Title: Proteins co-purifying with split-Venus FAM134C homodimers from human HEK293T cells

FAM134C (gene RETREG3) is a paralogue of the ER-phagy receptor FAM134B; both carry a reticulon-homology domain that embeds in and bends the endoplasmic reticulum membrane. Two halves of the Venus fluorescent protein were each fused to FAM134C and co-expressed in HEK293T cells, so that anti-GFP beads capture only FAM134C molecules that have come together. Pull-downs from cells expressing the two Venus halves alone are the background control.

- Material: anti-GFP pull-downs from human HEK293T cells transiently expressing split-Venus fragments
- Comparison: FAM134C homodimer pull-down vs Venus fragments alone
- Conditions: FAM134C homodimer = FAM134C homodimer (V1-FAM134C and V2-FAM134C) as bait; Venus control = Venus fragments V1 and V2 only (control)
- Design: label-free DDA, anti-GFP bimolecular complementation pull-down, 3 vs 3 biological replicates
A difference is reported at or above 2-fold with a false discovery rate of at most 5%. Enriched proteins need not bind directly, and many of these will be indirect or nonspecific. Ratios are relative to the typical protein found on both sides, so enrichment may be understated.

Of 1003 proteins tested, 341 were enriched.

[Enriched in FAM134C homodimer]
gene	protein_id	protein	fold_change	q
RETREG3	Q86VR2	Reticulophagy regulator 3	2000×	3e-06
PGAM5	Q96HS1	Serine/threonine-protein phosphatase PGAM5, mitochondrial	72×	3e-06
ATP2A2	P16615	Sarcoplasmic/endoplasmic reticulum calcium ATPase 2	55×	3e-06
TECR	Q9NZ01	Very-long-chain enoyl-CoA reductase	19×	2e-05
ATAD3A	Q9NVI7	ATPase family AAA domain-containing protein 3A	16×	0.0002
NCAPD2	Q15021	Condensin complex subunit 1	16×	2e-05
TM9SF3	Q9HD45	Transmembrane 9 superfamily member 3	16×	3e-06
NUP205	Q92621	Nuclear pore complex protein Nup205	15×	1e-05
LBR	Q14739	Delta(14)-sterol reductase LBR	15×	3e-05
ATP5PD	O75947	ATP synthase peripheral stalk subunit d, mitochondrial	15×	1e-05
VDAC2	P45880	Non-selective voltage-gated ion channel VDAC2	14×	3e-05
SEC61A1	P61619	Protein transport protein Sec61 subunit alpha isoform 1	14×	4e-06
KDELR2	P33947	ER lumen protein-retaining receptor 2	14×	4e-05
ATAD3B	Q5T9A4	ATPase family AAA domain-containing protein 3B	13×	6e-06
SPTLC1	O15269	Serine palmitoyltransferase 1	12×	0.0003
GCN1	Q92616	Stalled ribosome sensor GCN1	12×	0.0002
IPO9	Q96P70	Importin-9	11×	1e-05
USP9X	Q93008	Ubiquitin carboxyl-terminal hydrolase 9X	11×	0.0002
ATP1A1	P05023	Sodium/potassium-transporting ATPase subunit alpha-1	10×	2e-05
STT3A	P46977	Dolichyl-diphosphooligosaccharide--protein glycosyltransferase subunit STT3A	9.6×	1e-05
NUP155	O75694	Nuclear pore complex protein Nup155	9.3×	0.0002
IPO7	O95373	Importin-7	8.9×	9e-06
BSG	P35613	Basigin	8.9×	4e-05
PRKDC	P78527	DNA-dependent protein kinase catalytic subunit	8.6×	7e-05
UNC45A	Q9H3U1	Protein unc-45 homolog A	8.2×	4e-05
VPS35	Q96QK1	Vacuolar protein sorting-associated protein 35	7.5×	3e-05
ELP1	O95163	Elongator complex protein 1	7.3×	0.0003
SLC25A13	Q9UJS0	Electrogenic aspartate/glutamate antiporter SLC25A13, mitochondrial	7.3×	0.002
EIF4G2	P78344	Eukaryotic translation initiation factor 4 gamma 2	6.9×	0.0004
NUP93	Q8N1F7	Nuclear pore complex protein Nup93	6.8×	3e-05
VPS26A	O75436	Vacuolar protein sorting-associated protein 26A	6.6×	2e-05
ATP2B1	P20020	Plasma membrane calcium-transporting ATPase 1	6.5×	0.0002
DDOST	P39656	Dolichyl-diphosphooligosaccharide--protein glycosyltransferase 48 kDa subunit	5.6×	0.006
EMD	P50402	Emerin	5.3×	5e-06
SLC25A1	P53007	Tricarboxylate transport protein, mitochondrial	5.2×	0.0001
SLC3A2	P08195	Amino acid transporter heavy chain SLC3A2	5.1×	0.0003
SLC25A3	Q00325	Solute carrier family 25 member 3	5×	5e-06
SLC25A11	Q02978	Mitochondrial 2-oxoglutarate/malate carrier protein	4.9×	6e-05
DNAJA2	O60884	DnaJ homolog subfamily A member 2	4.9×	4e-05
DDX19A/DDX19B	Q9NUU7	ATP-dependent RNA helicase DDX19A	4.9×	0.001
HSD17B12	Q53GQ0	Very-long-chain 3-oxoacyl-CoA reductase	4.8×	0.002
MTREX	P42285	Exosome RNA helicase MTR4	4.7×	0.0009
HUWE1	Q7Z6Z7	E3 ubiquitin-protein ligase HUWE1	4.7×	0.0005
DNAJC7	Q99615	DnaJ homolog subfamily C member 7	4.6×	0.001
ATP5PB	P24539	ATP synthase peripheral stalk subunit b, mitochondrial	4.5×	3e-05
COPA	P53621	Coatomer subunit alpha	4.5×	0.0006
SLC16A1	P53985	Monocarboxylate transporter 1	4.4×	3e-05
ATP5F1C	P36542	ATP synthase F(1) complex subunit gamma, mitochondrial	4.3×	8e-06
KPNA3	O00505	Importin subunit alpha-4	4.3×	0.0005
ACSL3	O95573	Fatty acid CoA ligase Acsl3	4.3×	0.002
MRI1	Q9BV20	Methylthioribose-1-phosphate isomerase	4.2×	0.009
SMC2	O95347	Structural maintenance of chromosomes protein 2	4.2×	0.0001
XPOT	O43592	Exportin-T	4.2×	7e-05
GEMIN5	Q8TEQ6	Gem-associated protein 5	4.1×	8e-05
NAA15	Q9BXJ9	N-alpha-acetyltransferase 15, NatA auxiliary subunit	4.1×	0.0007
LETM1	O95202	Mitochondrial proton/calcium exchanger protein	4×	0.0001
SNRNP200	O75643	U5 small nuclear ribonucleoprotein 200 kDa helicase	3.9×	0.0002
VAPA	Q9P0L0	Vesicle-associated membrane protein-associated protein A	3.7×	0.0002
PTGES3	Q15185	Prostaglandin E synthase 3	3.7×	3e-05
USO1	O60763	General vesicular transport factor p115	3.7×	0.0004
COPG1	Q9Y678	Coatomer subunit gamma-1	3.6×	0.0007
LARS1	Q9P2J5	Leucine--tRNA ligase, cytoplasmic	3.5×	0.0002
MSH6	P52701	DNA mismatch repair protein Msh6	3.5×	0.0001
PPP1R8	Q12972	Nuclear inhibitor of protein phosphatase 1	3.4×	0.0001
TUBB2A	Q13885	Tubulin beta-2A chain	3.4×	0.0003
HK2	P52789	Hexokinase-2	3.4×	0.0008
THEM6	Q8WUY1	Protein THEM6	3.4×	0.0002
FAF2	Q96CS3	FAS-associated factor 2	3.4×	0.0009
GABARAP	O95166	Gamma-aminobutyric acid receptor-associated protein	3.4×	0.0002
SLC25A10	Q9UBX3	Mitochondrial dicarboxylate carrier	3.3×	0.0007
LRRC40	Q9H9A6	Leucine-rich repeat-containing protein 40	3.3×	0.01
PYCR1	P32322	Pyrroline-5-carboxylate reductase 1, mitochondrial	3.3×	8e-05
DPM1	O60762	Dolichol-phosphate mannosyltransferase subunit 1	3.2×	0.001
RFC3	P40938	Replication factor C subunit 3	3.2×	0.0001
RAB3GAP2	Q9H2M9	Rab3 GTPase-activating protein non-catalytic subunit	3.2×	0.0002
MCM5	P33992	DNA replication licensing factor MCM5	3.2×	0.0002
SLC25A5	P05141	ADP/ATP translocase 2	3.1×	1e-05
EIF2S2	P20042	Eukaryotic translation initiation factor 2 subunit 2	3.1×	6e-05
ECPAS	Q5VYK3	Proteasome adapter and scaffold protein ECM29	3.1×	0.0004
PITRM1	Q5JRX3	Presequence protease, mitochondrial	3.1×	0.001
SLC25A6	P12236	ADP/ATP translocase 3	3.1×	9e-05
PTPN1	P18031	Tyrosine-protein phosphatase non-receptor type 1	3.1×	0.0007
KPNA2	P52292	Importin subunit alpha-1	2.9×	3e-05
IRS4	O14654	Insulin receptor substrate 4	2.9×	0.001
SUPT16H	Q9Y5B9	FACT complex subunit SPT16	2.9×	0.0002
RER1	O15258	Protein RER1	2.9×	0.0002
RPN2	P04844	Dolichyl-diphosphooligosaccharide--protein glycosyltransferase subunit 2	2.9×	5e-05
PDHB	P11177	Pyruvate dehydrogenase E1 component subunit beta, mitochondrial	2.8×	0.009
CYC1	P08574	Cytochrome c1, heme protein, mitochondrial	2.8×	8e-05
ATP5F1D	P30049	ATP synthase F(1) complex subunit delta, mitochondrial	2.8×	0.0002
NAMPT	P43490	Nicotinamide phosphoribosyltransferase	2.8×	2e-05
TARDBP	Q13148	TAR DNA-binding protein 43	2.8×	0.0002
NAP1L1	P55209	Nucleosome assembly protein 1-like 1	2.7×	0.0002
CNP	P09543	2',3'-cyclic-nucleotide 3'-phosphodiesterase	2.7×	0.002
NSUN2	Q08J23	RNA cytosine C(5)-methyltransferase NSUN2	2.7×	6e-05
KPNA1	P52294	Importin subunit alpha-5	2.7×	0.0001
CUL1	Q13616	Cullin-1	2.7×	0.002
ADAR	P55265	Double-stranded RNA-specific adenosine deaminase	2.6×	0.001
USP14	P54578	Ubiquitin carboxyl-terminal hydrolase 14	2.6×	0.0003
SBDS	Q9Y3A5	Ribosome maturation protein SBDS	2.6×	0.0009
XPO1	O14980	Exportin-1	2.6×	0.0005
TRIP13	Q15645	Pachytene checkpoint protein 2 homolog	2.6×	0.0002
NCKAP1	Q9Y2A7	Nck-associated protein 1	2.5×	0.01
ARCN1	P48444	Coatomer subunit delta	2.5×	0.0002
SUGT1	Q9Y2Z0	Protein SGT1 homolog	2.5×	0.0007
MSH2	P43246	DNA mismatch repair protein Msh2	2.5×	0.001
NARS1	O43776	Asparagine--tRNA ligase, cytoplasmic	2.5×	0.0002
ZC3HAV1L	Q96H79	Zinc finger CCCH-type antiviral protein 1-like	2.5×	0.0002
ATP5F1A	P25705	ATP synthase F(1) complex subunit alpha, mitochondrial	2.5×	4e-05
FDPS	P14324	Farnesyl pyrophosphate synthase	2.5×	3e-05
ADSS2	P30520	Adenylosuccinate synthetase isozyme 2	2.4×	0.0001
PMPCB	O75439	Mitochondrial-processing peptidase subunit beta	2.4×	0.05
LRPPRC	P42704	Leucine-rich PPR motif-containing protein, mitochondrial	2.4×	0.0006
KPNB1	Q14974	Importin subunit beta-1	2.3×	0.0001
PRPF8	Q6P2Q9	Pre-mRNA-processing-splicing factor 8	2.3×	0.0005
CAND1	Q86VP6	Cullin-associated NEDD8-dissociated protein 1	2.3×	0.002
COPB1	P53618	Coatomer subunit beta	2.3×	0.0002
QARS1	P47897	Glutamine--tRNA ligase	2.3×	0.001
ACAT1	P24752	Acetyl-CoA acetyltransferase, mitochondrial	2.3×	0.0004
MARS1	P56192	Methionine--tRNA ligase, cytoplasmic	2.3×	6e-05
RPN1	P04843	Dolichyl-diphosphooligosaccharide--protein glycosyltransferase subunit 1	2.3×	0.0006
UMPS	P11172	Uridine 5'-monophosphate synthase	2.2×	0.006
PIN1	Q13526	Peptidyl-prolyl cis-trans isomerase NIMA-interacting 1	2.2×	0.0003
TUBB4B	P68371	Tubulin beta-4B chain	2.2×	0.0001
TARS2	Q9BW92	Threonine--tRNA ligase, mitochondrial	2.2×	0.004
SAMHD1	Q9Y3Z3	Deoxynucleoside triphosphate triphosphohydrolase SAMHD1	2.2×	0.003
MCM7	P33993	DNA replication licensing factor MCM7	2.1×	0.0001
ATP5MG	O75964	ATP synthase F(0) complex subunit g, mitochondrial	2.1×	0.003
CUL4B	Q13620	Cullin-4B	2.1×	0.009
PFKM	P08237	ATP-dependent 6-phosphofructokinase, muscle type	2.1×	0.0008
DNAJA1	P31689	DnaJ homolog subfamily A member 1	2.1×	5e-05
SMC3	Q9UQE7	Structural maintenance of chromosomes protein 3	2.1×	0.005
LRRC47	Q8N1G4	Leucine-rich repeat-containing protein 47	2.1×	0.0008
UBE2M	P61081	NEDD8-conjugating enzyme Ubc12	2.1×	0.0007
GNB1	P62873	Guanine nucleotide-binding protein G(I)/G(S)/G(T) subunit beta-1	2.1×	0.001
IDH3B	O43837	Isocitrate dehydrogenase [NAD] subunit beta, mitochondrial	2.1×	0.0004
RO60	P10155	RNA-binding protein RO60	2.1×	0.0007
IARS1	P41252	Isoleucine--tRNA ligase, cytoplasmic	2.1×	6e-05
EPRS1	P07814	Bifunctional glutamate/proline--tRNA ligase	2.1×	7e-05
TRIM28	Q13263	Transcription intermediary factor 1-beta	2.1×	0.0003
RANGAP1	P46060	Ran GTPase-activating protein 1	2×	0.002
CPNE3	O75131	Copine-3	2×	0.0004
SLC25A4	P12235	ADP/ATP translocase 1	2×	0.005
SMC4	Q9NTJ3	Structural maintenance of chromosomes protein 4	2×	0.0002
ATP5MK	Q96IX5	ATP synthase F(0) complex subunit k, mitochondrial	2×	0.004
HADHA	P40939	Trifunctional enzyme subunit alpha, mitochondrial	2×	0.0006

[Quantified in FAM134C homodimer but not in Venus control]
gene	accession	protein_name	replicates_detected
SURF4	O15260	Surfeit locus protein 4	3/3
TM9SF2	Q99805	Transmembrane 9 superfamily member 2	3/3
KDELR1	P24390	ER lumen protein-retaining receptor 1	3/3
TMEM208	Q9BTX3	Transmembrane protein 208	3/3
NAP1L4	Q99733	Nucleosome assembly protein 1-like 4	3/3
EBP	Q15125	3-beta-hydroxysteroid-Delta(8),Delta(7)-isomerase	3/3
SLC30A7	Q8NEW0	Zinc transporter 7	3/3
TRAM1	Q15629	Translocating chain-associated membrane protein 1	3/3
PLSCR1	O15162	Phospholipid scramblase 1	3/3
RTN4	Q9NQC3	Reticulon-4	3/3
RMND1	Q9NWS8	Required for meiotic nuclear division protein 1 homolog	3/3
CIP2A	Q8TCG1	Protein CIP2A	3/3
NCAPG2	Q86XI2	Condensin-2 complex subunit G2	3/3
MT-ATP6	P00846	ATP synthase F(0) complex subunit a	3/3
ESYT2	A0FGR8	Extended synaptotagmin-2	3/3
YIPF5	Q969M3	Protein YIPF5	3/3
STAG2	Q8N3U4	Cohesin subunit SA-2	3/3
ANO10	Q9NW15	Anoctamin-10	3/3
DHCR24	Q15392	Delta(24)-sterol reductase	3/3
USP24	Q9UPU5	Ubiquitin carboxyl-terminal hydrolase 24	3/3
DHCR7	Q9UBM7	7-dehydrocholesterol reductase	3/3
RNF170	Q96K19	E3 ubiquitin-protein ligase RNF170	3/3
ARL6IP1	Q15041	ADP-ribosylation factor-like protein 6-interacting protein 1	3/3
LMBR1	Q8WVP7	Limb region 1 protein homolog	3/3
MAPRE2	Q15555	Microtubule-associated protein RP/EB family member 2	3/3
RTN3	O95197	Reticulon-3	3/3
SLC39A14	Q15043	Metal cation symporter ZIP14	3/3
CTNND1	O60716	Catenin delta-1	3/3
B4GAT1	O43505	Beta-1,4-glucuronyltransferase 1	3/3
ZW10	O43264	Centromere/kinetochore protein zw10 homolog	3/3
RTN1	Q16799	Reticulon-1	3/3
LIMA1	Q9UHB6	LIM domain and actin-binding protein 1	3/3
SPTLC2	O15270	Serine palmitoyltransferase 2	3/3
GNPTAB	Q3T906	N-acetylglucosamine-1-phosphotransferase subunits alpha/beta	3/3
MDN1	Q9NU22	Midasin	3/3
PYCR2	Q96C36	Pyrroline-5-carboxylate reductase 2	3/3
FANCD2	Q9BXW9	Fanconi anemia group D2 protein	3/3
EI24	O14681	Etoposide-induced protein 2.4 homolog	3/3
SCD	O00767	Stearoyl-CoA desaturase	3/3
RDH11	Q8TC12	Retinol dehydrogenase 11	3/3
KIFBP	Q96EK5	KIF-binding protein	3/3
SLC4A2	P04920	Anion exchange protein 2	3/3
UBR4	Q5T4S7	E3 ubiquitin-protein ligase UBR4	3/3
HTATSF1	O43719	17S U2 SnRNP complex component HTATSF1	3/3
PREB	Q9HCU5	Guanine nucleotide-exchange factor SEC12	3/3
TACO1	Q9BSH4	Translational activator of cytochrome c oxidase 1	3/3
COPG2	Q9UBF2	Coatomer subunit gamma-2	3/3
ACP1	P24666	Low molecular weight phosphotyrosine protein phosphatase	3/3
FANCI	Q9NVI1	Fanconi anemia group I protein	3/3
ATP1B1	P05026	Sodium/potassium-transporting ATPase subunit beta-1	3/3
VDAC3	Q9Y277	Non-selective voltage-gated ion channel VDAC3	3/3
CNOT1	A5YKK6	CCR4-NOT transcription complex subunit 1	3/3
PTDSS1	P48651	Phosphatidylserine synthase 1	3/3
TUBB6	Q9BUF5	Tubulin beta-6 chain	3/3
SPCS2	Q15005	Signal peptidase complex subunit 2	3/3
UFL1	O94874	E3 UFM1-protein ligase 1	3/3
WFS1	O76024	Wolframin	3/3
CEPT1	Q9Y6K0	Choline/ethanolaminephosphotransferase 1	3/3
NDC1	Q9BTX1	Nucleoporin NDC1	3/3
MAP1LC3B2/MAP1LC3B/MAP1LC3A	A6NCE7	Microtubule-associated protein 1 light chain 3 beta 2	3/3
GALK1	P51570	Galactokinase	3/3
HAT1	O14929	Histone acetyltransferase type B catalytic subunit	3/3
TBL2	Q9Y4P3	Transducin beta-like protein 2	3/3
TMEM161A	Q9NX61	Transmembrane protein 161A	3/3
PTDSS2	Q9BVG9	Phosphatidylserine synthase 2	3/3
GEMIN4	P57678	Gem-associated protein 4	3/3
NCLN	Q969V3	BOS complex subunit NCLN	3/3
IPO11	Q9UI26	Importin-11	3/3
ATP5MJ	P56378	ATP synthase F(0) complex subunit j, mitochondrial	3/3
SLC35F6	Q8N357	Solute carrier family 35 member F6	3/3
MMS19	Q96T76	MMS19 nucleotide excision repair protein homolog	3/3
NUP107	P57740	Nuclear pore complex protein Nup107	3/3
RAB3GAP1	Q15042	Rab3 GTPase-activating protein catalytic subunit	3/3
AARS2	Q5JTZ9	Alanine--tRNA ligase, mitochondrial	3/3
NSDHL	Q15738	Sterol-4-alpha-carboxylate 3-dehydrogenase, decarboxylating	3/3
IDH3G	P51553	Isocitrate dehydrogenase [NAD] subunit gamma, mitochondrial	3/3
SIGMAR1	Q99720	Sigma non-opioid intracellular receptor 1	3/3
PDS5B	Q9NTI5	Sister chromatid cohesion protein PDS5 homolog B	3/3
INTS3	Q68E01	Integrator complex subunit 3	3/3
VAPB	O95292	Vesicle-associated membrane protein-associated protein B/C	3/3
ACAD11	Q709F0	Acyl-CoA dehydrogenase family member 11	3/3
DNAJA3	Q96EY1	DnaJ homolog subfamily A member 3, mitochondrial	3/3
DNAAF5	Q86Y56	Dynein axonemal assembly factor 5	3/3
STAG1	Q8WVM7	Cohesin subunit SA-1	3/3
WDR11	Q9BZH6	WD repeat-containing protein 11	3/3
AMFR	Q9UKV5	E3 ubiquitin-protein ligase AMFR	3/3
COQ8A	Q8NI60	Atypical kinase COQ8A, mitochondrial	3/3
PDS5A	Q29RF7	Sister chromatid cohesion protein PDS5 homolog A	3/3
SUCLA2	Q9P2R7	Succinate--CoA ligase [ADP-forming] subunit beta, mitochondrial	3/3
MT-CO1	P00395	Cytochrome c oxidase subunit 1	3/3
TMX1	Q9H3N1	Thioredoxin-related transmembrane protein 1	3/3
FKBP8	Q14318	Peptidyl-prolyl cis-trans isomerase FKBP8	3/3
HEATR1	Q9H583	HEAT repeat-containing protein 1	3/3
COX15	Q7KZN9	Heme A synthase COX15	3/3
UQCR10	Q9UDW1	Cytochrome b-c1 complex subunit 9	3/3
TBCB	Q99426	Tubulin-folding cofactor B	3/3
HACD2	Q6Y1H2	Very-long-chain (3R)-3-hydroxyacyl-CoA dehydratase 2	3/3
ATAD1	Q8NBU5	Outer mitochondrial transmembrane helix translocase	3/3
TOMM70	O94826	Mitochondrial import receptor subunit TOM70	3/3
SCAMP2	O15127	Secretory carrier-associated membrane protein 2	3/3
CERS1	P27544	Ceramide synthase 1	3/3
RABGAP1	Q9Y3P9	Rab GTPase-activating protein 1	3/3
NDUFS3	O75489	NADH dehydrogenase [ubiquinone] iron-sulfur protein 3, mitochondrial	3/3
DERL2/DERL3	Q9GZP9	Derlin-2	3/3
PPP6R3	Q5H9R7	Serine/threonine-protein phosphatase 6 regulatory subunit 3	3/3
SRP68	Q9UHB9	Signal recognition particle subunit SRP68	3/3
RFC5	P40937	Replication factor C subunit 5	3/3
ATXN10	Q9UBB4	Ataxin-10	3/3
KIF2C	Q99661	Kinesin-like protein KIF2C	3/3
MACO1	Q8N5G2	Macoilin	3/3
TMED2	Q15363	Transmembrane emp24 domain-containing protein 2	3/3
DCTN1	Q14203	Dynactin subunit 1	3/3
MSMO1	Q15800	Methylsterol monooxygenase 1	3/3
TBC1D15	Q8TC07	TBC1 domain family member 15	3/3
MKRN2	Q9H000	E3 ubiquitin-protein ligase makorin-2	3/3
GBF1	Q92538	Golgi-specific brefeldin A-resistance guanine nucleotide exchange factor 1	3/3
STT3B	Q8TCJ2	Dolichyl-diphosphooligosaccharide--protein glycosyltransferase subunit STT3B	3/3
CYP51A1	Q16850	Lanosterol 14-alpha demethylase	3/3
SRPRA	P08240	Signal recognition particle receptor subunit alpha	3/3
DNAJC11	Q9NVH1	DnaJ homolog subfamily C member 11	3/3
NELFB	Q8WX92	Negative elongation factor B	3/3
ATP13A1	Q9HD20	Endoplasmic reticulum transmembrane helix translocase	3/3
GGCX	P38435	Vitamin K-dependent gamma-carboxylase	3/3
TELO2	Q9Y4R8	Telomere length regulation protein TEL2 homolog	3/3
SRPRB	Q9Y5M8	Signal recognition particle receptor subunit beta	3/3
GPAA1	O43292	GPI-anchor transamidase component GPAA1	3/3
AP2A2	O94973	AP-2 complex subunit alpha-2	3/3
SCAMP3	O14828	Secretory carrier-associated membrane protein 3	3/3
AQR	O60306	RNA helicase aquarius	3/3
ALG10B/ALG10	Q5I7T1	Dol-P-Glc:Glc(2)Man(9)GlcNAc(2)-PP-Dol alpha-1,2-glucosyltransferase	3/3
UBE2E1/UBE2E3	P51965	Ubiquitin-conjugating enzyme E2 E1	3/3
SGPL1	O95470	Sphingosine-1-phosphate lyase 1	3/3
NUP160	Q12769	Nuclear pore complex protein Nup160	3/3
COMT	P21964	Catechol O-methyltransferase	3/3
ORC3	Q9UBD5	Origin recognition complex subunit 3	3/3
AFDN	P55196	Afadin	3/3
NDUFA10	O95299	NADH dehydrogenase [ubiquinone] 1 alpha subcomplex subunit 10, mitochondrial	3/3
NCBP1	Q09161	Nuclear cap-binding protein subunit 1	3/3
SLC35E1	Q96K37	Solute carrier family 35 member E1	3/3
DCAKD	Q8WVC6	Dephospho-CoA kinase domain-containing protein	3/3
SLC19A2	O60779	Thiamine transporter 1	3/3
GPR89B/GPR89A	P0CG08	Golgi pH regulator B	3/3
CTNNBL1	Q8WYA6	Beta-catenin-like protein 1	3/3
AUP1	Q9Y679	Lipid droplet-regulating VLDL assembly factor AUP1	3/3
ARL6IP5	O75915	PRA1 family protein 3	3/3
PRMT3	O60678	Protein arginine N-methyltransferase 3	3/3
TUBA1C	Q9BQE3	Tubulin alpha-1C chain	3/3
HECTD1	Q9ULT8	E3 ubiquitin-protein ligase HECTD1	3/3
GPR180	Q86V85	Integral membrane protein GPR180	3/3
NUP188	Q5SRE5	Nucleoporin NUP188	3/3
EXOC2	Q96KP1	Exocyst complex component 2	3/3
ATG9A	Q7Z3C6	Autophagy-related protein 9A	3/3
RFT1	Q96AA3	Man(5)GlcNAc(2)-PP-dolichol translocation protein RFT1	3/3
BTAF1	O14981	TATA-binding protein-associated factor 172	3/3
EXOC1	Q9NV70	Exocyst complex component 1	3/3
HM13	Q8TCT9	Signal peptide peptidase	3/3
CNBP	P62633	CCHC-type zinc finger nucleic acid binding protein	3/3
PRIM1	P49642	DNA primase small subunit	3/3
AP2S1	P53680	AP-2 complex subunit sigma	3/3
SLC27A4	Q6P1M0	Long-chain fatty acid transport protein 4	3/3
CUL5	Q93034	Cullin-5	3/3
NARS2	Q96I59	Asparaginyl-tRNA synthetase	3/3
SC5D	O75845	Lathosterol oxidase	3/3
ICMT	O60725	Protein-S-isoprenylcysteine O-methyltransferase	3/3
CPSF3	Q9UKF6	Cleavage and polyadenylation specificity factor subunit 3	3/3
GYS1	P13807	Glycogen [starch] synthase, muscle	3/3
ZDHHC3	Q9NYG2	Palmitoyltransferase ZDHHC3	3/3
EIF2B5	Q13144	Translation initiation factor eIF2B subunit epsilon	3/3
POLR1A	O95602	DNA-directed RNA polymerase I subunit RPA1	3/3
ESYT1	Q9BSJ8	Extended synaptotagmin-1	3/3
DDX39A	O00148	ATP-dependent RNA helicase DDX39A	3/3
ANKFY1	Q9P2R3	Rabankyrin-5	3/3
UGDH	O60701	UDP-glucose 6-dehydrogenase	3/3
SPCS1	Q9Y6A9	Signal peptidase complex subunit 1	3/3
ARPC1B	O15143	Actin-related protein 2/3 complex subunit 1B	3/3
SMPD4	Q9NXE4	Sphingomyelin phosphodiesterase 4	3/3
TMEM97	Q5BJF2	Sigma intracellular receptor 2	3/3
DCUN1D5	Q9BTE7	DCN1-like protein 5	3/3
EXOC5	O00471	Exocyst complex component 5	3/3
MTOR	P42345	Serine/threonine-protein kinase mTOR	3/3
CERS5	Q8N5B7	Ceramide synthase 5	3/3
UBE3C	Q15386	Ubiquitin-protein ligase E3C	3/3
HNRNPLL	Q8WVV9	Heterogeneous nuclear ribonucleoprotein L-like	3/3
MICOS13	Q5XKP0	MICOS complex subunit MIC13	3/3
SLC1A5	Q15758	Neutral amino acid transporter B(0)	3/3
CLPX	O76031	ATP-dependent clpX-like chaperone, mitochondrial	3/3
ZDHHC7	Q9NXF8	Palmitoyltransferase ZDHHC7	3/3
POMT2	Q9UKY4	Protein O-mannosyl-transferase 2	3/3
SCAMP4	Q969E2	Secretory carrier-associated membrane protein 4	3/3
CDK5	Q00535	Cyclin-dependent kinase 5	3/3
MT-ATP8	P03928	ATP synthase F(0) complex subunit 8	3/3
SEC62	Q99442	Translocation protein SEC62	3/3
EXOC7	Q9UPT5	Exocyst complex component 7	3/3
HSPB1	P04792	Heat shock protein beta-1	3/3
GCLM	P48507	Glutamate--cysteine ligase regulatory subunit	3/3

FAM134C itself is by far the most enriched protein, as expected for the bait. The reticulon RTN4 was detected only with the bait, alongside ER proteins such as SEC61A1, TRAM1, KDELR1 and KDELR2. Mitochondrial proteins including PGAM5, ATAD3A and ATAD3B are also enriched, which in an overexpressed membrane-protein pull-down may reflect ER–mitochondria contacts or indirect association.